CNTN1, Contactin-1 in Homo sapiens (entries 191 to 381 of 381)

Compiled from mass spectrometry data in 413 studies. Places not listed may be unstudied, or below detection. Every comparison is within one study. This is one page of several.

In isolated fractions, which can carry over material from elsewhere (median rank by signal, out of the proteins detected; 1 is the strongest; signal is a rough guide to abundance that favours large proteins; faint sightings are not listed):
cerebral organoids, extracellular vesicles — #92 of 1300 (1 study)
hippocampus, lysis buffer extract — #180 of 4300 (1 study)
ARH-77 cells, cell surface — #140 of 2500 (1 study)
subventricular zone, extracellular matrix — #79 of 700 (1 study)
NB-EBC1 cells, plasma membrane — #230 of 5000 (1 study)
cerebral cortex, synaptosomes — #100 of 840 (1 study)
NB-19 cells, culture medium — #100 of 750 (1 study)
N/TERT keratinocytes, cell surface — #200 of 2800 (1 study)
HaCaT cells, cell surface — #130 of 1100 (1 study)
frontal cortex, high-speed pellet — #130 of 1100 (1 study)
substantia nigra pars compacta, neuromelanin granules — #140 of 1200 (1 study)
HCC4018 cells, culture medium — #160 of 1500 (1 study)
A549 cells, culture medium — #230 of 2900 (2 studies, 210 to 260)
retina, lysis buffer extract — #310 of 4400 (1 study)
SK-N-BE(2)-C cells, plasma membrane — #340 of 4900 (1 study)
bronchoalveolar lavage fluid, depleted of abundant proteins — #130 of 720 (1 study)
brain, sarkosyl-insoluble fraction — #250 of 2500 (1 study)
fetal cortex cerebroids, insoluble extracellular matrix fraction — #250 of 2500 (1 study)
HEK293 cells, culture medium — #180 of 1300 (1 study)
cerebral cortex, insoluble fraction — #180 of 1200 (1 study)
NBL-S cells, plasma membrane — #370 of 4800 (1 study)
blood plasma, depleted of abundant proteins — #220 of 1600 (5 studies, 160 to 600)
MDA-MB-231 cells, exosomes — #130 of 530 (1 study)
HaCaT cells, culture medium — #190 of 1100 (1 study)
Kelly cells, culture medium — #150 of 690 (1 study)
cerebral cortex, microvessels — #460 of 6100 (1 study)
brain, total lysate — #200 of 1100 (1 study)
urine, extracellular vesicles — #340 of 2800 (2 studies, 240 to 440)
appendix, lysosome-enriched fraction — #300 of 2100 (1 study)
RPMI 8226 cells, cell surface — #360 of 2900 (2 studies, 37 to 670)
NGP cells, plasma membrane — #500 of 5500 (1 study)
blood serum, depleted of abundant proteins — #220 of 1100 (2 studies, 130 to 310)
retinal pigment epithelium, mitochondria-enriched fraction — #440 of 4100 (1 study)
HEK293T cells, lysosomes — #360 of 2700 (1 study)
IMR-5 cells, plasma membrane — #460 of 4500 (1 study)
brain microvessels, microvessels — #290 of 1600 (1 study)
spinal cord, insoluble fraction — #190 of 690 (1 study)
Kelly cells, plasma membrane — #440 of 3400 (1 study)
iPSC-derived cortical neurons, insoluble fraction — #440 of 3200 (1 study)
HBEC34-KT cells, culture medium — #290 of 1400 (1 study)
NLF cells, plasma membrane — #520 of 4300 (1 study)
brain, extracellular matrix — #290 of 1200 (1 study)
LS1034 cells, culture medium — #670 of 5700 (1 study)
fetal cortex cerebroids, cellular CHAPS-soluble fraction — #490 of 2700 (1 study)
frontal cortex, sarkosyl-insoluble fraction — #440 of 2100 (1 study)
cerebral cortex, sarkosyl-insoluble fraction — #430 of 1800 (1 study)
EBV B lymphoblastoid cells, cell surface — #530 of 2700 (1 study)
SH-SY5Y cells, plasma membrane — #790 of 4600 (1 study)
skin, amyloid fibril extract — #510 of 1900 (1 study)
MOLM-14 cells, extracellular vesicles — #660 of 2800 (1 study)
SW480 cells, culture medium — #940 of 5100 (1 study)
HNSCC cell lines, culture medium — #750 of 3000 (1 study)
BxPC-3 cells, culture medium — #710 of 2600 (1 study)
HEK293 cells, mitochondria — #1500 of 5200 (2 studies, 1000 to 1900)

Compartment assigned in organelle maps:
plasma membrane — Flp-In 293 cells, HEK293 cells, iNeurons, A549 cells

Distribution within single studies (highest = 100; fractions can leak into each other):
thyroid cancer cells 100, esophagus cancer cell lines 99, autonomic ganglia cancer cell lines 81, upper aerodigestive tract cancer cell lines 39, down to endometrium cancer cell lines 12
HCC1569 cells 100, SK-BR-3 cells 80, HCC1937 cells 74, HCC1954 cells 73, down to MCF7 cells 32
HCC1419 cells 100, HCC1143 cells 79, SUM149PT cells 77, HCC38 cells 33, down to MCF7 cells 25
HCC1937 cells 100, HCC1599 cells 61, SUM185PE cells 52, HCC2157 cells 34, down to MDA-MB-231 cells 27
EBV B lymphoblastoid cells cell surface 100, BEL-1 cells cell surface 1
SK-MEL-1 cells 100, G-361 cells 26, A375 cells 18, SH-4 cells 9, down to SK-MEL-3 cells 1
TT cells 100, KYSE-270 cells 30
spinal cord 100, subplate 50, cerebellar white matter 39, cerebellar cortex 34, down to medial ganglionic eminence 2
CAL-33 cells 100, SK-N-AS cells 47, HEK293T cells 14, Jurkat cells 2
PLC/PRF/5 cells 100, HuH-6 cells 1, PH5CH hepatocytes 1, Huh7 cells 1, down to SNU-387 cells 1
PLC/PRF/5 cells 100, Huh-6 cells 1, PH5CH cells 1, Huh7 cells 1, down to SNU-387 cells 1
fractions of HEK293T cells: REEP5-positive ER membrane vesicles 100, microsomes 51, whole 28

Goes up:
vemurafenib (24 h) vs untreated, in human A375 melanoma cells: 2.6x (n=3)
myelomeningocele vs healthy fetuses, in amniotic fluid supernatant from human fetal pregnancies: 1.8x (n=18)
4 months after COVID-19 vs acute phase, in serum from human adults depleted of abundant proteins: 3.2x (n=16)
c9+FTLD-TDP vs healthy control, in brain tissue from human donors: 1.5x (n=10)
day 70 vs day 0 of differentiation, in human cerebral organoids derived from stem cells: 2.4x (n=4)
day 120 vs day 0 of differentiation, in human cerebral organoids derived from stem cells: 3.1x (n=4)
cortical organoids (IDMA medium) vs undifferentiated iPSCs, in 10-week cortical organoids differentiated from human induced pluripotent stem cells vs human induced pluripotent stem cells (UCLiOO017-A-1 line): 280x (n=3)
cortical organoids (BrainPhys medium) vs undifferentiated iPSCs, in 10-week cortical organoids differentiated from human induced pluripotent stem cells vs human induced pluripotent stem cells (UCLiOO017-A-1 line): 97x (n=3)
conversion into adipocyte-like cells vs non-converted fibroblasts, in normal human dermal fibroblasts cultured in vitro: quantified only in Adipocyte-like (n=6)
14 days of differentiation (PBS) vs undifferentiated, in human neural stem cells differentiated in culture for 14 days vs human neural stem cells in culture: 17x (n=3)
neoplastic parenchyma vs histologically healthy acinar parenchyma, in microdissected parenchymal regions of pancreas from pancreatic ductal adenocarcinoma patients: 2.4x (n=9)
Alzheimer's disease (Braak 4-6) vs non-demented controls (Braak 0-3), in frontal cortex tissue homogenates from human donors: 1.5x (n=30)
5 µM FRB44 vs untreated, in patient-derived GNS166 glioma stem cells cultured as adherent neural stem cell cultures: 2.1x (n=4)
5 µM FRB56 vs untreated, in patient-derived GNS166 glioma stem cells cultured as adherent neural stem cell cultures: 1.9x (n=4)
V8 protease (24 h) vs vehicle control, in culture medium of human HaCaT keratinocytes: 2.4x (n=5)
AOX expression in COX6B1 knockout vs COX6B1 knockout, in human HEK293 cells: 1.9x (n=3)
chronic heat stress 39 °C for 4 days vs 37 °C, wild type, in human HEK293T cells: 2.7x (n=3)
chronic heat stress 39 °C for 4 days vs 37 °C, Hsp90β knockout, in human HEK293T cells: 2x (n=3)
TSPAN2 overexpression vs CD63 overexpression, in extracellular vesicles from human HEK-293T cells: 1.7x (n=3)
cPDS vs untreated, in human HEK293T cells: 1.5x (n=5)
PHLDA1 silencing vs control shRNA, in human IMR-32 neuroblastoma cells stably transduced with shRNA lentivirus: 58x (n=5)
hydrogen peroxide (2 h, lysed 24 h later) vs untreated, in proliferative early-passage human IMR90 lung fibroblasts: 2.2x (n=3)
Ngn2-induced neurons (18 days) vs hiPSCs, in human hiPSC-derived Ngn2-induced neurons vs human hiPSCs: 87x (n=2)
differentiation time point 10 vs time point 1, in human iPSC-derived NGN2-induced glutamatergic neurons: 4.6x (n=2)
day 2 vs day 0 of neuronal differentiation, in H9 human embryonic stem cells differentiating into induced neurons by NGN2 induction: 1.9x (n=2)
day 4 vs day 0 of neuronal differentiation, in H9 human embryonic stem cells differentiating into induced neurons by NGN2 induction: 9.4x (n=2)
day 6 vs day 0 of neuronal differentiation, in H9 human embryonic stem cells differentiating into induced neurons by NGN2 induction: 8.5x (n=2)
day 8 vs day 0 of neuronal differentiation, in H9 human embryonic stem cells differentiating into induced neurons by NGN2 induction: 8.3x (n=2); this study has 3 more such comparisons
9 days of differentiation vs undifferentiated iPSCs, in human iPSC-derived NGN2-induced glial-free excitatory neurons (igNeurons) differentiated from iPSCs: 71x (n=3)
day 40 neurons vs undifferentiated iPSCs, in human iPSC-derived NGN2-induced glial-free excitatory neurons (igNeurons) differentiated from iPSCs: 260x (n=3)
day 7 of neuronal induction vs undifferentiated iPSCs, in human iPSC-derived cells carrying doxycycline-inducible NGN2, cultured feeder-free: 63x (n=3)
day 14 of neuronal induction vs undifferentiated iPSCs, in human iPSC-derived cells carrying doxycycline-inducible NGN2, cultured feeder-free: 150x (n=3)
day 17 of differentiation vs day 0, in human induced pluripotent stem cells differentiated into keratinocytes in culture: 3.2x (n=5)
day 3 of neuronal differentiation vs undifferentiated iPSCs, in human KOLF2.1J iPSCs differentiated into neurons in culture: 2x (n=5)
day 7 of neuronal differentiation vs undifferentiated iPSCs, in human KOLF2.1J iPSCs differentiated into neurons in culture: 17x (n=5)
day 10 of neuronal differentiation vs undifferentiated iPSCs, in human KOLF2.1J iPSCs differentiated into neurons in culture: 30x (n=5)
day 14 of neuronal differentiation vs undifferentiated iPSCs, in human KOLF2.1J iPSCs differentiated into neurons in culture: 63x (n=5); this study has 2 more such comparisons
day 5 vs day 3 of doxycycline-induced NGN3 differentiation, in human NGN3-inducible iPSC-derived neurons (NGN3m line) differentiated in culture: quantified only in Day 5 (n=3)
TGF-β for 48 h (samples labelled tgfb_2ug) vs untreated, in primary human kidney proximal tubular epithelial cells (hTECs) expanded in culture: 1.3x (n=3)
day 15 of differentiation vs day 0, wild type, in human LUHMES cells differentiated towards neurons in culture: 34x (n=3)
squamous cell carcinoma vs adenocarcinoma, in early-stage non-small cell lung cancer tumours: 1.5x (n=32)
ALKAL2 with lorlatinib vs ALKAL2 alone, 24 h, in human NB1 neuroblastoma cells: 1.8x (n=2)
EZH2 inhibitor vs DMSO, in human OCI-Ly18 diffuse large B cell lymphoma cells: 1.6x (n=4)
DOT1L inhibitor plus EZH2 inhibitor vs DMSO, in human OCI-Ly18 diffuse large B cell lymphoma cells: 2.5x (n=4)
signet ring carcinoma cells vs non-cancerous epithelial cells, in laser-microdissected cells from formalin-fixed prostate tissue of a patient with signet ring cell carcinoma: 4.6x (n=3)
differentiation for 10 days vs undifferentiated, wild type, in human SH-SY5Y neuroblastoma cells: 10x (n=3)
hypoxia vs normoxia, both at pH 6.4, in human SW1222 colorectal cancer cells: 1.7x (n=3)
acidic pH 6.4 vs pH 7.4, both in hypoxia, in human SW1222 colorectal cancer cells: 1.7x (n=3)
day 60 vs day 40, in intact dorsal forebrain-enriched telencephalic organoids grown from human H9 embryonic stem cells: 1.7x (n=3)
day 90 vs day 60, in intact dorsal forebrain-enriched telencephalic organoids grown from human H9 embryonic stem cells: 2.1x (n=3)

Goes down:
IFNα (500 U/ml, 16 h) vs no IFNα, in V5-EGFP expressing cells, in human A549 cells expressing doxycycline-induced V5-tagged proteins: 1.5x (n=3)
bleomycin (60 ug/mL, 72 h) vs DMSO control, in human A549 lung adenocarcinoma cells: 1.6x (n=5)
influenza A virus infection (18 h) vs mock, in human A549 cells: 2.1x (n=3)
IFN-beta deltaS13 10x vs mock, in human A549 lung epithelial cells carrying an ISG15-promoter Renilla reporter (AIR cells): 1.5x (n=3)
adrenocortical tumour vs normal adrenal tissue, in adrenal gland tissue from children: 2x (n=32)
nsp15 K290A EndoU mutant vs wild-type SARS-CoV-2 (72 h), in human stem cell-derived lung alveolar type II epithelial cells: 1.7x (n=3)
COVID-19 patients vs healthy controls, in high-abundance-protein-depleted serum from adult humans: 1.4x (n=7)
triple-negative breast tumor vs matched adjacent non-tumor tissue, in surgically resected breast tissue from patients with triple-negative breast cancer: 5.1x (n=9)
1% blood spike-in vs no blood, in cerebrospinal fluid from human donors: 3.5x (n=4)
subarachnoid hemorrhage vs control, in cerebrospinal fluid from human patients: 1.8x (n=4)
leader vs follower subpopulation, in conditioned medium of human H1299 leader subpopulation cells vs conditioned medium of human H1299 follower subpopulation cells: 11x (n=4)
embryoid body differentiation vs undifferentiated stem cells, in embryoid bodies differentiated from human H9 embryonic stem cells vs human H9 embryonic stem cells: 1.5x (n=3)
Q-VD-OPh vs DMSO vehicle, in normal human epidermal keratinocytes cultured from neonatal foreskin: 3x (n=3)
toxic epidermal necrolysis vs healthy skin, in pan-cytokeratin-positive keratinocytes laser-microdissected from FFPE skin biopsies of people: 2.7x (n=5)
HSV-1 infection 36 h vs 0 h, in human gingival fibroblasts cultured in vitro: 1.5x (n=3)
HSV-1 infection 48 h vs 0 h, in human gingival fibroblasts cultured in vitro: 1.5x (n=3)
KRAS G12D vs wild-type KRAS expression, in human HEK293 Flp-In T-REx cells with tetracycline-induced KRAS-APEX2 fusion: 2.5x (n=3)
KRAS G13D vs wild-type KRAS expression, in human HEK293 Flp-In T-REx cells with tetracycline-induced KRAS-APEX2 fusion: 3.1x (n=3)
L444P GCase overexpression vs empty vector, in human Flp-In T-REx HEK293 cells inducibly expressing V5-FLAG-tagged GCase or empty vector: 1.5x (n=2)
HA-tagged Orf9b expression vs mock, in wild-type cells, in human HEK293 cells grown on galactose medium: quantified only in WT mock (n=4)
doxycycline-induced AFG3L2 E408Q vs uninduced (DMSO), in human HEK cells with inducible His-tagged AFG3L2: 1.8x (n=5)
doxycycline-induced SPG7 E409Q vs uninduced (DMSO), in human HEK cells with inducible His-tagged SPG7: 2.6x (n=5)
ATPAF1, ATPAF2 and FMC1 triple knockout vs wild type, in mitoplasts from human HEK293 cells: 2.5x (n=2)
NDUFS2 knockout vs wild type, in human HEK293T cells: 1.8x (n=3)
ATP5PD knockout vs wild type, in human HEK293T cells: 1.5x (n=3)
Inflachromene (5 days) vs untreated, in proliferative early-passage human IMR90 lung fibroblasts: 9x (n=3)
iPSC 201B7 vs parental dermal fibroblasts, in human induced pluripotent stem cells 201B7 vs human dermal fibroblasts HDF1388 in culture: 5.6x (n=3)
aneurysm tissue without thrombus vs control aorta, in infrarenal abdominal aorta tissue from human adults: 6.4x (n=5)
lesional vs non-lesional skin of psoriasis patients, in laser-microdissected inner epidermis (excluding stratum corneum) of human skin biopsies: 1.8x (n=8)
lesional psoriasis skin vs healthy control skin, in laser-microdissected inner epidermis (excluding stratum corneum) of human skin biopsies: 2.4x (n=8)
bortezomib-resistant vs parental, in cell surface glycoproteins captured from human L363 multiple myeloma cells: 8.4x (n=2)
carfilzomib-resistant vs parental, in cell surface glycoproteins captured from human L363 multiple myeloma cells: 22x (n=2)
palbociclib (7 days) vs DMSO, in serum-free culture medium of human MDA-MB-231 breast cancer cells: 1.7x (n=3)
ALKAL2 (24 h) vs untreated, in human NB1 neuroblastoma cells: 1.4x (n=2)
IFN-γ (48 h) vs no IFN-γ, both with negative control siRNA, in human NCI-H1944 lung adenocarcinoma cells: 1.4x (n=3)
IFN-γ (24 h) vs no IFN-γ, both with PTP4A1 siRNA, in human NCI-H1944 lung adenocarcinoma cells: 1.3x (n=3)
IFN-γ (48 h) vs no IFN-γ, both with PTP4A1 siRNA, in human NCI-H1944 lung adenocarcinoma cells: 1.5x (n=3)
wheldone (1 µM, 24 h) vs DMSO, in human OV231 ovarian cancer cells: 1.7x (n=3)
fragile X syndrome vs control, in neurons differentiated from human pluripotent stem cells: 2x (n=4)
12 h after enzymatic dissociation vs undissociated monolayer, in human induced pluripotent stem cell-derived retinal pigment epithelium monolayers: 2.2x (n=3)
48 h after enzymatic dissociation vs undissociated monolayer, in human induced pluripotent stem cell-derived retinal pigment epithelium monolayers: 2.5x (n=3)
retinoic acid (7 days) vs vehicle, in human SH-SY5Y neuroblastoma cells: 5.1x (n=3)
differentiated vs undifferentiated, wild type, in human SH-SY5Y neuroblastoma cells: 1.8x (n=3)
heterozygous USP7 knockout vs wild type, undifferentiated, in human SH-SY5Y neuroblastoma cells: 2.9x (n=3)
VZV infection (48 h) vs uninfected, in human SK-N-BE2 neuroblastoma cells: 1.6x (n=12)
postoperative leakage vs no leakage, day 3 after surgery, in postoperative abdominal drain fluid from patients after pancreatic surgery: 2x (n=14)
SW620 vs SW480 cells, in human SW620 colorectal adenocarcinoma cells vs human SW480 colorectal adenocarcinoma cells: 2.4x (n=3)
TNF plus cycloheximide (24 h) vs before treatment, in culture supernatant of human THP-1 cells: 1.6x (n=4)
CKD stage 5 vs healthy controls, in urine of adult people: 6.9x (n=6)
CKD stage 5 vs CKD stage 1, in urine of adult people: 5.5x (n=9)
recipients 4 weeks after transplantation vs donors before transplantation, in urine of people in living kidney transplantation: 3.1x (n=23)
recipients 1 year after transplantation vs donors before transplantation, in urine of people in living kidney transplantation: 2.5x (n=4)
proliferative diabetic retinopathy vs idiopathic epiretinal membrane, in vitreous humor of patients undergoing vitrectomy, depleted of abundant proteins: 1.8x (n=4)
proliferative diabetic retinopathy vs age-related macular degeneration, in vitreous humor of patients undergoing vitrectomy, depleted of abundant proteins: 2.4x (n=3)

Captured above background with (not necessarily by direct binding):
HA-calnexin pull-down vs HA tag alone, mock-infected, in anti-HA pull-downs from human A549 cells constitutively expressing HA-tagged proteins: quantified only in CNX mock (n=4)
calnexin-HA pull-down vs untagged-cell pull-down, mock-infected, in anti-HA pull-downs of ER-enriched post-mitochondrial fractions from human A549 cells: 3x (n=6)
x-alk-TA probe with UV vs without UV, in neutravidin pull-downs of clicked probe-labeled proteins from human epithelial cancer cells: 3x (n=4)
TMEM192-3xHA vs TMEM192-2xFLAG IP, in parental cells, in lysosome immunoprecipitations from human 293T cells expressing tagged TMEM192: quantified only in PAR HA LysoIP (n=4)
biotinylated glycoproteins vs non-biotinylated background, TECPR2 mutant cells, in culture medium of human 293T cells: 2.7x (n=4)
biotinylated glycoproteins vs non-biotinylated background, parental cells, in cell surface of human 293T cells: 230x (n=4)
biotinylated glycoproteins vs non-biotinylated background, TECPR2 mutant cells, in cell surface of human 293T cells: 420x (n=4)
TLR7 probe vs IgG control, in streptavidin pull-downs of cell-surface proximity-labelled human MEL562 melanoma cells: quantified only in TLR7 probe (n=3)
endocytosed biotinylated capture vs control capture, hypoxia, in streptavidin pull-downs from patient-derived glioblastoma culture U3047MG: quantified only in Endocytosed hypoxia (n=3)

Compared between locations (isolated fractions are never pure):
density fraction 4 (endo-lysosomal-enriched EVs) vs fraction 1 (plasma membrane-enriched EVs), in extracellular vesicles isolated by density gradient from postmortem brain tissue of individuals with Alzheimer's disease: 1.7x lower (n=8)
density fraction 8 vs fraction 1, in extracellular vesicles isolated by density gradient from postmortem brain tissue of individuals with Alzheimer's disease: 2.2x lower (n=5)
isolated cerebral vessels vs bulk cortical tissue, in cortical brain tissue of healthy adult humans: 6.1x lower (n=4)
cerebrospinal fluid vs blood plasma, medulloblastoma patients, in Homo sapiens extracellular vesicles: 7x higher (n=3)
cortical plate vs ventricular zone, in microdissected layers of human developing neocortex: 21x higher (n=4, technical repeats)
HUVECs vs iPSCs, in Homo sapiens: quantified only in iPSC (n=3)
islets vs exocrine tissue, non-pregnant, in Homo sapiens: 4.1x higher (n=6)
RS4;11 B-ALL cells vs EBV B lymphoblastoid cells, in Homo sapiens cell surface: quantified only in EBV B cells (n=3)
spinal cord vs cerebral cortex, in formalin-fixed paraffin-embedded mid-gestation human fetal brain tissue (14-16 gestational weeks): 5.5x higher (n=6)

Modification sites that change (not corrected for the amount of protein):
S447 phosphorylation (Q12860): DYRK1A(WT)-SFB overexpression vs parental, in human RPE-1 retinal pigment epithelial cells: 1.5x higher (n=4)
S447 phosphorylation (Q12860): kinase-dead DYRK1A(K188R)-SFB vs wild-type DYRK1A-SFB overexpression, in human RPE-1 retinal pigment epithelial cells: 1.4x lower (n=4)